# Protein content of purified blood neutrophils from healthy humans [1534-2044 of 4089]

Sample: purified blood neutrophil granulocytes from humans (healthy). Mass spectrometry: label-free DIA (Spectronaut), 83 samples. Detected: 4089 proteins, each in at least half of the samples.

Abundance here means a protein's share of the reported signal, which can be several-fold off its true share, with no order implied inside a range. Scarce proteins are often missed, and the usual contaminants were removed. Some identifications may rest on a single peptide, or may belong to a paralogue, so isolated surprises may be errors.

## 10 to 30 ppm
ATP-binding cassette sub-family A member 10 (ABCA10); ATP-dependent translocase ABCB1 (ABCB1); Putative protein-lysine deacylase ABHD14B (ABHD14B); 1-acylglycerol-3-phosphate O-acyltransferase ABHD5 (ABHD5); Active breakpoint cluster region-related protein (ABR); Medium-chain specific acyl-CoA dehydrogenase, mitochondrial (ACADM); Acetyl-CoA acetyltransferase, mitochondrial (ACAT1); Acetyl-CoA acetyltransferase, cytosolic (ACAT2); 1-aminocyclopropane-1-carboxylate synthase-like protein 1 (ACCS); Aconitate hydratase, mitochondrial (ACO2); Peroxisomal acyl-coenzyme A oxidase 1 (ACOX1); Fatty acid CoA ligase Acsl3 (ACSL3); Actin-like protein 6A (ACTL6A); Beta-centractin (ACTR1B); Adenosine deaminase (ADA); Adenosine deaminase 2 (ADA2); Gamma-adducin (ADD3); Protein argonaute-1 (AGO1); 1-acyl-sn-glycerol-3-phosphate acyltransferase beta (AGPAT2); Type-1 angiotensin II receptor-associated protein (AGTRAP); Androgen-induced gene 1 protein (AIG1); Aminoacyl tRNA synthase complex-interacting multifunctional protein 2 (AIMP2).
GTP:AMP phosphotransferase AK3, mitochondrial (AK3); Delta-1-pyrroline-5-carboxylate dehydrogenase, mitochondrial (ALDH4A1); 4-trimethylaminobutyraldehyde dehydrogenase (ALDH9A1); Rabankyrin-5 (ANKFY1); Ankyrin repeat domain-containing protein 13A (ANKRD13A); Anoctamin-3 (ANO3); Anthrax toxin receptor 2 (ANTXR2); AP-2 complex subunit alpha-2 (AP2A2); AP-3 complex subunit beta-1 (AP3B1); AP-3 complex subunit mu-1 (AP3M1); AP-3 complex subunit sigma-1 (AP3S1); DCC-interacting protein 13-alpha (APPL1); Brefeldin A-inhibited guanine nucleotide-exchange protein 1 (ARFGEF1); Arfaptin-1 (ARFIP1); AT-rich interactive domain-containing protein 3A (ARID3A); ADP-ribosylation factor-like protein 1 (ARL1); Damage-control phosphatase ARMT1 (ARMT1); Arylsulfatase B (ARSB); Argininosuccinate lyase (ASL); Outer mitochondrial transmembrane helix translocase (ATAD1); Atlastin-3 (ATL3); Sodium/potassium-transporting ATPase subunit beta-3 (ATP1B3).
Sarcoplasmic/endoplasmic reticulum calcium ATPase 2 (ATP2A2); ATP synthase F(1) complex subunit delta, mitochondrial (ATP5F1D); ATP synthase F(1) complex subunit epsilon, mitochondrial (ATP5F1E/ATP5F1EP2); ATP synthase F(0) complex subunit e, mitochondrial (ATP5ME); ATP synthase F(0) complex subunit g, mitochondrial (ATP5MG); ATP synthase F(0) complex subunit j, mitochondrial (ATP5MJ); V-type proton ATPase 116 kDa subunit a 1 (ATP6V0A1); V-type proton ATPase subunit D (ATP6V1D); V-type proton ATPase subunit G 1 (ATP6V1G1); Beta-1,4-galactosyltransferase 1 (B4GALT1); BRISC and BRCA1-A complex member 2 (BABAM2); BPTF-associated chromatin complex component 1 (BACC1); Bcl-2-like protein 13 (BCL2L13); Biogenesis of lysosome-related organelles complex 1 subunit 6 (BLOC1S6); Flavin reductase (NADPH) (BLVRB); Cytoplasmic tyrosine-protein kinase BMX (BMX); BCL2/adenovirus E1B 19 kDa protein-interacting protein 2 (BNIP2); BLOC-1-related complex subunit 5 (BORCS5); 3'(2'),5'-bisphosphate nucleotidase 1 (BPNT1); Membrane protein BRI3 (BRI3); BRO1 domain-containing protein BROX (BROX); Tyrosine-protein kinase BTK (BTK).
Complement component 1 Q subcomponent-binding protein, mitochondrial (C1QBP); Calcium/calmodulin-dependent protein kinase type II subunit gamma (CAMK2G); Calpain-7 (CAPN7); Caspase-10 (CASP10); Protein Daple (CCDC88C); Cyclin-Y (CCNY); CMRF35-like molecule 8 (CD300A); Leukocyte surface antigen CD53 (CD53); Complement decay-accelerating factor (CD55); Cyclin-dependent kinase 5 (CDK5); CUGBP Elav-like family member 2 (CELF2); Chromodomain-helicase-DNA-binding protein 7 (CHD7); Choline/ethanolamine kinase (CHKB); Charged multivesicular body protein 2a (CHMP2A); Charged multivesicular body protein 5 (CHMP5); Beta-chimaerin (CHN2); Inhibitor of nuclear factor kappa-B kinase subunit alpha (CHUK); Cytosolic iron-sulfur assembly component 2A (CIAO2A); CDGSH iron-sulfur domain-containing protein 2 (CISD2); Clathrin light chain B (CLTB); CCR4-NOT transcription complex subunit 1 (CNOT1); Bifunctional coenzyme A synthase (COASY).
Collagen alpha-2(I) chain (COL1A2); COMM domain-containing protein 2 (COMMD2); COMM domain-containing protein 8 (COMMD8); Coatomer subunit epsilon (COPE); COP9 signalosome complex subunit 2 (COPS2); COP9 signalosome complex subunit 4 (COPS4); Cytochrome c oxidase subunit 5B, mitochondrial (COX5B); Cytochrome c oxidase subunit 6B1 (COX6B1); Oxygen-dependent coproporphyrinogen-III oxidase, mitochondrial (CPOX); Cleavage and polyadenylation specificity factor subunit 3 (CPSF3); Carnitine O-palmitoyltransferase 2, mitochondrial (CPT2); Cysteine-rich secretory protein LCCL domain-containing 2 (CRISPLD2); Chondroitin sulfate N-acetylgalactosaminyltransferase 2 (CSGALNACT2); Casein kinase II subunit alpha (CSNK2A1); Casein kinase II subunit beta (CSNK2B); Cysteine and glycine-rich protein 1 (CSRP1); Beta-catenin-like protein 1 (CTNNBL1); CTP synthase 1 (CTPS1); C-X-C chemokine receptor type 1 (CXCR1); Uncharacterized protein CXorf38 (CXorf38); NADH-cytochrome b5 reductase 1 (CYB5R1); Cytochrome b-245 chaperone 1 (CYBC1).
Cytochrome c1, heme protein, mitochondrial (CYC1); Cytohesin-4 (CYTH4); DAZ-associated protein 1 (DAZAP1); Dynactin subunit 1 (DCTN1); Dynactin subunit 4 (DCTN4); Dynactin subunit 5 (DCTN5); DNA damage-binding protein 1 (DDB1); ATP-dependent RNA helicase DDX39A (DDX39A); 2,4-dienoyl-CoA reductase [(3E)-enoyl-CoA-producing], mitochondrial (DECR1); Protein diaphanous homolog 2 (DIAPH2); DnaJ homolog subfamily B member 11 (DNAJB11); DnaJ homolog subfamily C member 9 (DNAJC9); Dynamin-3 (DNM3); 5-hydroxymethyl-dUMP N-hydrolase (DNPH1); Dedicator of cytokinesis protein 5 (DOCK5); Dedicator of cytokinesis protein 8 (DOCK8); Dipeptidase 2 (DPEP2); Dolichol-phosphate mannosyltransferase subunit 1 (DPM1); Dipeptidyl peptidase 2 (DPP7); Thymidylate kinase (DTYMK); Dual specificity protein phosphatase 23 (DUSP23); Cytoplasmic dynein 1 light intermediate chain 1 (DYNC1LI1).
Dynein light chain Tctex-type 1 (DYNLT1); Delta(3,5)-Delta(2,4)-dienoyl-CoA isomerase, mitochondrial (ECH1); Endothelial differentiation-related factor 1 (EDF1); Elongation factor 1-alpha 2 (EEF1A2); Eukaryotic translation initiation factor 2 subunit 2 (EIF2S2); Eukaryotic translation initiation factor 3 subunit E (EIF3E); Eukaryotic translation initiation factor 3 subunit F (EIF3F); Eukaryotic translation initiation factor 3 subunit I (EIF3I); Eukaryotic translation initiation factor 3 subunit K (EIF3K); Eukaryotic translation initiation factor 5 (EIF5); Elongin-B (ELOB); Embigin (EMB); Echinoderm microtubule-associated protein-like 2 (EML2); Enolase-phosphatase E1 (ENOPH1); Bis(5'-adenosyl)-triphosphatase ENPP4 (ENPP4); Alpha-endosulfine (ENSA); Ectonucleoside triphosphate diphosphohydrolase 1 (ENTPD1); Transcription and mRNA export factor ENY2 (ENY2); Epoxide hydrolase 1 (EPHX1); Enhancer of rudimentary homolog (ERH); Eukaryotic peptide chain release factor subunit 1 (ETF1); FAS-associated death domain protein (FADD).
Phenylalanine--tRNA ligase alpha subunit (FARSA); Fatty acid synthase (FASN); FAST kinase domain-containing protein 2, mitochondrial (FASTKD2); Protocadherin Fat 3 (FAT3); F-box only protein 38 (FBXO38); IgG receptor FcRn large subunit p51 (FCGRT); L-fucose kinase (FCSK); Free fatty acid receptor 2 (FFAR2); Fumarate hydratase, mitochondrial (FH); FHF complex subunit HOOK interacting protein 2A (FHIP2A); Peptidyl-prolyl cis-trans isomerase FKBP1B (FKBP1B); Filamin-C (FLNC); Protein farnesyltransferase/geranylgeranyltransferase type-1 subunit alpha (FNTA); Plasma alpha-L-fucosidase (FUCA2); FYN-binding protein 1 (FYB1); Cyclin-G-associated kinase (GAK); Galactocerebrosidase (GALC); N-acetylgalactosamine kinase (GALK2); Galactose-1-phosphate uridylyltransferase (GALT); GTPase-activating protein and VPS9 domain-containing protein 1 (GAPVD1); H/ACA ribonucleoprotein complex subunit 1 (GAR1); Glutamine amidotransferase-like class 1 domain-containing protein 1 (GATD1).
Guanylate-binding protein 4 (GBP4); GDP-L-fucose synthase (GFUS); Alpha-galactosidase A (GLA); Beta-galactosidase (GLB1); Glioma pathogenesis-related protein 1 (GLIPR1); Glutamate dehydrogenase 1, mitochondrial (GLUD1); Cytokine-like nuclear factor N-PAC (GLYR1); Glia maturation factor beta (GMFB); Guanine nucleotide-binding protein G(I)/G(S)/G(O) subunit gamma-7 (GNG7); Golgin subfamily A member 6-like protein 2 (GOLGA6L2); Glycerol-3-phosphate acyltransferase 3 (GPAT3); G protein-coupled receptor kinase 6 (GRK6); PTB domain-containing engulfment adapter protein 1 (GULP1); Histone H1.1 (H1-1); Very-long-chain (3R)-3-hydroxyacyl-CoA dehydratase 4 (HACD4); Histidine--tRNA ligase, cytoplasmic (HARS1); Hemoglobin subunit alpha (HBA1); Host cell factor 1 (HCFC1); Hematopoietic cell signal transducer (HCST); HEAT repeat-containing protein 5B (HEATR5B); Probable E3 ubiquitin-protein ligase HERC4 (HERC4); Huntingtin-interacting protein 1 (HIP1).
Non-histone chromosomal protein HMG-14 (HMGN1); Heterogeneous nuclear ribonucleoprotein A0 (HNRNPA0); Heterogeneous nuclear ribonucleoprotein H2 (HNRNPH2); Heterogeneous nuclear ribonucleoprotein U-like protein 1 (HNRNPUL1); HCLS1-binding protein 3 (HS1BP3); Peroxisomal multifunctional enzyme type 2 (HSD17B4); Heat shock 70 kDa protein 4L (HSPA4L); Protein HTATIP2 (HTATIP2); E3 ubiquitin-protein ligase HUWE1 (HUWE1); Centriolar and ciliogenesis-associated protein HYLS1 (HYLS1); Hypoxia up-regulated protein 1 (HYOU1); Immediate early response 3-interacting protein 1 (IER3IP1); Antiviral innate immune response effector IFIT1 (IFIT1); Interferon-induced transmembrane protein 1 (IFITM1); Cation-independent mannose-6-phosphate receptor (IGF2R); Immunoglobulin heavy constant alpha 1 (IGHA1); Inhibitor of nuclear factor kappa-B kinase subunit beta (IKBKB); MICOS complex subunit MIC60 (IMMT); Inositol polyphosphate 1-phosphatase (INPP1); Integrator complex subunit 11 (INTS11); Interferon-stimulated gene 20 kDa protein (ISG20); Inositol 1,4,5-trisphosphate receptor-interacting protein (ITPRIP).
Lysine-specific demethylase 3B (KDM3B); KH domain-containing, RNA-binding, signal transduction-associated protein 1 (KHDRBS1); Uncharacterized protein KIAA0930 (KIAA0930); Kinesin-like protein KIF21A (KIF21A); Kinesin-1 heavy chain (KIF5B); Kelch-like protein 28 (KLHL28); LINE-1 type transposase domain-containing protein 1 (L1TD1); Leucine carboxyl methyltransferase 1 (LCMT1); Leukocyte immunoglobulin-like receptor subfamily B member 2 (LILRB2); Leucyl-cystinyl aminopeptidase (LNPEP); Endoplasmic reticulum junction formation protein lunapark (LNPK); Lysophospholipid acyltransferase 5 (LPCAT3); Leucine-rich repeat flightless-interacting protein 2 (LRRFIP2); U6 snRNA-associated Sm-like protein LSm1 (LSM1); Putative RNA-binding protein Luc7-like 2 (LUC7L2); Latexin (LXN); Lysosomal alpha-mannosidase (MAN2B1); Mesencephalic astrocyte-derived neurotrophic factor (MANF); Dual specificity mitogen-activated protein kinase kinase 2 (MAP2K2); Dual specificity mitogen-activated protein kinase kinase 6 (MAP2K6); Mitogen-activated protein kinase kinase kinase 21 (MAP3K21); MAP kinase-activated protein kinase 3 (MAPKAPK3).
Serine/threonine-protein kinase MARK2 (MARK2); Meiosis-specific coiled-coil domain-containing protein MEIOC (MEIOC); Monoglyceride lipase (MGLL); Calcium uptake protein 1, mitochondrial (MICU1); Matrix metalloproteinase-14 (MMP14); MOB-like protein phocein (MOB4); Motile sperm domain-containing protein 2 (MOSPD2); 55 kDa erythrocyte membrane protein (MPP1); MAGUK p55 subfamily member 7 (MPP7); 3-mercaptopyruvate sulfurtransferase (MPST); Methylthioribose-1-phosphate isomerase (MRI1); Metastasis-associated protein MTA2 (MTA2); S-methyl-5'-thioadenosine phosphorylase (MTAP); Mitochondrial carrier homolog 2 (MTCH2); Phosphatidylinositol-3,5-bisphosphate 3-phosphatase MTMR3 (MTMR3); Phosphatidylinositol-3,5-bisphosphate 3-phosphatase MTMR4 (MTMR4); Myotrophin (MTPN); Interferon-induced GTP-binding protein Mx1 (MX1); c-Myc-binding protein (MYCBP); Myeloid-derived growth factor (MYDGF); Nascent polypeptide-associated complex subunit alpha, muscle-specific form (NACA); Glutamine-dependent NAD(+) synthetase (NADSYN1).
Neuron navigator 2 (NAV2); NAD(P)H-hydrate epimerase (NAXE); NADH dehydrogenase [ubiquinone] 1 alpha subcomplex subunit 13 (NDUFA13); NADH dehydrogenase [ubiquinone] 1 alpha subcomplex subunit 9, mitochondrial (NDUFA9); Acyl carrier protein, mitochondrial (NDUFAB1); NADH dehydrogenase [ubiquinone] 1 beta subcomplex subunit 4 (NDUFB4); NADH dehydrogenase [ubiquinone] flavoprotein 2, mitochondrial (NDUFV2); Serine/threonine-protein kinase Nek7 (NEK7); NIF3-like protein 1 (NIF3L1); Protein NipSnap homolog 2 (NIPSNAP2); Protein NipSnap homolog 3A (NIPSNAP3A); Deaminated glutathione amidase (NIT1); N-myc-interactor (NMI); Nicotinamide N-methyltransferase (NNMT); Nucleolar protein 58 (NOP58); RNA-binding protein Nova-2 (NOVA2); Ribosyldihydronicotinamide dehydrogenase [quinone] (NQO2); Nuclear receptor-binding factor 2 (NRBF2); Neurexin-2 (NRXN2); NSFL1 cofactor p47 (NSFL1C); Non-structural maintenance of chromosomes element 4 homolog A (NSMCE4A); Cytosolic Fe-S cluster assembly factor NUBP2 (NUBP2).
Nucleobindin-2 (NUCB2); Tudor-interacting repair regulator protein (NUDT16L1); Diphosphoinositol polyphosphate phosphohydrolase 1 (NUDT3); ADP-sugar pyrophosphatase (NUDT5); Nuclear pore complex protein Nup155 (NUP155); Nuclear pore glycoprotein p62 (NUP62); Nuclear pore complex protein Nup93 (NUP93); Obscurin-like protein 1 (OBSL1); 2-oxoglutarate dehydrogenase complex component E1 (OGDH); Opioid growth factor receptor (OGFR); Oxysterol-binding protein-related protein 9 (OSBPL9); P0CG05; Polyadenylate-binding protein 2 (PABPN1); Phosphofurin acidic cluster sorting protein 1 (PACS1); Pterin-4-alpha-carbinolamine dehydratase (PCBD1); Propionyl-CoA carboxylase alpha chain, mitochondrial (PCCA); Proliferating cell nuclear antigen (PCNA); Retinal rod rhodopsin-sensitive cGMP 3',5'-cyclic phosphodiesterase subunit delta (PDE6D); Pyruvate dehydrogenase E1 component subunit alpha, somatic form, mitochondrial (PDHA1); PDZ and LIM domain protein 5 (PDLIM5); Pyridoxal kinase (PDXK); Peflin (PEF1).
Phosphoribosylformylglycinamidine synthase (PFAS); Prefoldin subunit 4 (PFDN4); Prefoldin subunit 6 (PFDN6); Glycerol-3-phosphate phosphatase (PGP); Phosphorylase b kinase regulatory subunit alpha, liver isoform (PHKA2); GPI-anchor transamidase (PIGK); Phosphatidylinositol 4,5-bisphosphate 3-kinase catalytic subunit delta isoform (PIK3CD); Phosphoinositide 3-kinase regulatory subunit 4 (PIK3R4); PITH domain-containing protein 1 (PITHD1); Urokinase plasminogen activator surface receptor (PLAUR); Inactive phospholipase C-like protein 2 (PLCL2); Phosphomannomutase 2 (PMM2); Phosphopantothenate--cysteine ligase (PPCS); Peptidyl-prolyl cis-trans isomerase H (PPIH); Inositol hexakisphosphate and diphosphoinositol-pentakisphosphate kinase 2 (PPIP5K2); Periplakin (PPL); Phostensin (PPP1R18); Serine/threonine-protein phosphatase 2A catalytic subunit alpha isoform (PPP2CA); Serine/threonine-protein phosphatase 2A 65 kDa regulatory subunit A beta isoform (PPP2R1B); Serine/threonine-protein phosphatase 2A 56 kDa regulatory subunit gamma isoform (PPP2R5C); 5'-AMP-activated protein kinase catalytic subunit alpha-1 (PRKAA1); 5'-AMP-activated protein kinase subunit gamma-1 (PRKAG1).
Serine/threonine-protein kinase D2 (PRKD2); Pre-mRNA-processing factor 19 (PRPF19); Phosphoribosyl pyrophosphate synthase-associated protein 1 (PRPSAP1); Phosphoribosyl pyrophosphate synthase-associated protein 2 (PRPSAP2); Protein PRRC1 (PRRC1); Proteasome subunit beta type-3 (PSMB3); Proteasome subunit beta type-6 (PSMB6); 26S proteasome non-ATPase regulatory subunit 13 (PSMD13); 26S proteasome non-ATPase regulatory subunit 3 (PSMD3); 26S proteasome non-ATPase regulatory subunit 6 (PSMD6); Proteasome activator complex subunit 3 (PSME3); Paraspeckle component 1 (PSPC1); Proline-serine-threonine phosphatase-interacting protein 1 (PSTPIP1); Platelet-activating factor receptor (PTAFR); Phosphatidylserine synthase 1 (PTDSS1); Tyrosine-protein phosphatase non-receptor type 12 (PTPN12); Tyrosine-protein phosphatase non-receptor type 7 (PTPN7); Tyrosine-protein phosphatase non-receptor type 9 (PTPN9); Paxillin (PXN); Glutamine--tRNA ligase (QARS1); Dihydropteridine reductase (QDPR); Ras-related protein Rab-19 (RAB19).
Ras-related protein Rab-1A (RAB1A); Ras-related protein Rab-24 (RAB24); Ras-related protein Rab-33A (RAB33A); Rab3 GTPase-activating protein non-catalytic subunit (RAB3GAP2); Double-strand-break repair protein rad21 homolog (RAD21); UV excision repair protein RAD23 homolog A (RAD23A); RAF proto-oncogene serine/threonine-protein kinase (RAF1); Arginine--tRNA ligase, cytoplasmic (RARS1); RAS guanyl-releasing protein 4 (RASGRP4); Ras association domain-containing protein 5 (RASSF5); RNA-binding protein 14 (RBM14); RNA-binding protein 25 (RBM25); RNA-binding protein 39 (RBM39); RNA-binding protein 8A (RBM8A); Retinoid-binding protein 7 (RBP7); E3 ubiquitin-protein ligase RBX1 (RBX1); Regulator of chromosome condensation (RCC1); ATP-dependent DNA helicase Q1 (RECQL); Receptor expression-enhancing protein 5 (REEP5); Ras and Rab interactor 3 (RIN3); Serine/threonine-protein kinase RIO1 (RIOK1); E3 ubiquitin-protein ligase Arkadia (RNF111).
E3 ubiquitin-protein ligase RNF31 (RNF31); RNA-binding protein with serine-rich domain 1 (RNPS1); RNA-binding protein RO60 (RO60); Proto-oncogene tyrosine-protein kinase ROS (ROS1); Replication protein A 70 kDa DNA-binding subunit (RPA1); Ribulose-phosphate 3-epimerase (RPE); X-linked retinitis pigmentosa GTPase regulator-interacting protein 1 (RPGRIP1); Large ribosomal subunit protein uL16 (RPL10); Large ribosomal subunit protein uL13 (RPL13A); Large ribosomal subunit protein uL3 (RPL3); Large ribosomal subunit protein eL34 (RPL34); Large ribosomal subunit protein eL33 (RPL35A); Large ribosomal subunit protein uL18 (RPL5); Small ribosomal subunit protein uS17 (RPS11); Small ribosomal subunit protein uS11 (RPS14); Small ribosomal subunit protein eS17 (RPS17); Small ribosomal subunit protein uS10 (RPS20); Small ribosomal subunit protein eS21 (RPS21); Small ribosomal subunit protein uS12 (RPS23); Small ribosomal subunit protein uS14 (RPS29); RNA-splicing ligase RtcB homolog (RTCB); RUN and FYVE domain-containing protein 1 (RUFY1).
SAM and SH3 domain-containing protein 3 (SASH3); SR-related and CTD-associated factor 4 (SCAF4); Protein SEC13 homolog (SEC13); Protein transport protein Sec23A (SEC23A); Protein transport protein Sec61 subunit alpha isoform 1 (SEC61A1); Septin-6 (SEPTIN6); Serpin B9 (SERPINB9); Protein SET (SET); Splicing factor 1 (SF1); Splicing factor 3A subunit 3 (SF3A3); Splicing factor 3B subunit 2 (SF3B2); Endophilin-B1 (SH3GLB1); Tyrosine-protein phosphatase non-receptor type substrate 1 (SIRPA); NAD-dependent protein deacetylase sirtuin-2 (SIRT2); Natural resistance-associated macrophage protein 1 (SLC11A1); Sialin (SLC17A5); Mitochondrial carnitine/acylcarnitine carrier protein (SLC25A20); Long-chain fatty acid transport protein 2 (SLC27A2); Solute carrier family 7 member 13 (SLC7A13); Stromal membrane-associated protein 1 (SMAP1); SWI/SNF complex subunit SMARCC2 (SMARCC2); Structural maintenance of chromosomes protein 1A (SMC1A).
WD40 repeat-containing protein SMU1 (SMU1); Sorting nexin-12 (SNX12); Sorting nexin-2 (SNX2); Sorting nexin-5 (SNX5); Sorting nexin-6 (SNX6); Signal peptidase complex subunit 1 (SPCS1); SLIT-ROBO Rho GTPase-activating protein 2 (SRGAP2); SLIT-ROBO Rho GTPase-activating protein 3 (SRGAP3); Serine/arginine-rich splicing factor 10 (SRSF10); Lupus La protein (SSB); Single-stranded DNA-binding protein, mitochondrial (SSBP1); Protein phosphatase Slingshot homolog 3 (SSH3); Translocon-associated protein subunit delta (SSR4); FACT complex subunit SSRP1 (SSRP1); Cohesin subunit SA-2 (STAG2); Starch-binding domain-containing protein 1 (STBD1); Stromal interaction molecule 1 (STIM1); Serine/threonine-protein kinase 26 (STK26); Striatin-interacting protein 1 (STRIP1); Dolichyl-diphosphooligosaccharide--protein glycosyltransferase subunit STT3A (STT3A); Syntaxin-11 (STX11); Syntaxin-3 (STX3).
Syntaxin-binding protein 3 (STXBP3); Protein SGT1 homolog (SUGT1); Nesprin-2 (SYNE2); Nesprin-3 (SYNE3); Transport and Golgi organization protein 2 homolog (TANGO2); Serine/threonine-protein kinase TAO1 (TAOK1); Antigen peptide transporter 1 (TAP1); Antigen peptide transporter 2 (TAP2); TBC1 domain family member 13 (TBC1D13); TBC1 domain family member 2B (TBC1D2B); Tubulin-folding cofactor B (TBCB); Transcription elongation regulator 1 (TCERG1); Very-long-chain enoyl-CoA reductase (TECR); Telomeric repeat-binding factor 2 (TERF2); Testin (TES); Transforming growth factor beta-1 proprotein (TGFB1); Thyroid hormone receptor-associated protein 3 (THRAP3); Cytotoxic granule associated RNA binding protein TIA1 (TIA1); Metalloproteinase inhibitor 2 (TIMP2); TIP41-like protein (TIPRL); Transducin-like enhancer protein 4 (TLE4); Bax inhibitor 1 (TMBIM6).
Transmembrane emp24 domain-containing protein 2 (TMED2); Voltage-gated monoatomic cation channel TMEM109 (TMEM109); Transmembrane protein 200C (TMEM200C); Thiol S-methyltransferase TMT1A (TMT1A); Protein disulfide-isomerase TMX3 (TMX3); Torsin-4A (TOR4A); Thiopurine S-methyltransferase (TPMT); Tumor necrosis factor receptor type 1-associated DEATH domain protein (TRADD); Trafficking protein particle complex subunit 1 (TRAPPC1); Trafficking protein particle complex subunit 2-like protein (TRAPPC2L); Trafficking protein particle complex subunit 4 (TRAPPC4); Trafficking protein particle complex subunit 5 (TRAPPC5); Trafficking protein particle complex subunit 8 (TRAPPC8); E3 ubiquitin-protein ligase TRIM56 (TRIM56); E3 ubiquitin-protein ligase TRIP12 (TRIP12); Tetratricopeptide repeat protein 38 (TTC38); Thioredoxin domain-containing protein 5 (TXNDC5); Thioredoxin-like protein 1 (TXNL1); Thioredoxin reductase 3 (TXNRD3); Ubiquitin-like modifier-activating enzyme 7 (UBA7); Ubiquitin-associated and SH3 domain-containing protein B (UBASH3B); Ubiquitin-conjugating enzyme E2 K (UBE2K).
Ubiquitin-conjugating enzyme E2 L3 (UBE2L3); Ubiquitin-conjugating enzyme E2 Z (UBE2Z); Ubiquitin conjugation factor E4 B (UBE4B); Ubiquitin carboxyl-terminal hydrolase isozyme L3 (UCHL3); UDP-glucose:glycoprotein glucosyltransferase 1 (UGGT1); Cytochrome b-c1 complex subunit 1, mitochondrial (UQCRC1); Cytochrome b-c1 complex subunit 2, mitochondrial (UQCRC2); Cytochrome b-c1 complex subunit Rieske, mitochondrial (UQCRFS1); Ubiquitin carboxyl-terminal hydrolase 39 (USP39); Ubiquitin carboxyl-terminal hydrolase 9X (USP9X); Vesicle-associated membrane protein 2 (VAMP2); Prefoldin subunit 3 (VBP1); Vacuolar protein sorting-associated protein 16 homolog (VPS16); Vacuolar protein sorting-associated protein 18 homolog (VPS18); Vacuolar protein sorting-associated protein 28 homolog (VPS28); Vacuolar protein sorting-associated protein 41 homolog (VPS41); Vitronectin (VTN); WASH complex subunit 3 (WASHC3); WW domain-binding protein 2 (WBP2); WD repeat and FYVE domain-containing protein 1 (WDFY1); WD repeat-containing protein 37 (WDR37); Testis-specific XK-related protein, Y-linked (XKRY).
Exportin-7 (XPO7); Exportin-T (XPOT); DNA repair protein XRCC4 (XRCC4); Y-box-binding protein 1 (YBX1); BUB3-interacting and GLEBS motif-containing protein ZNF207 (ZNF207).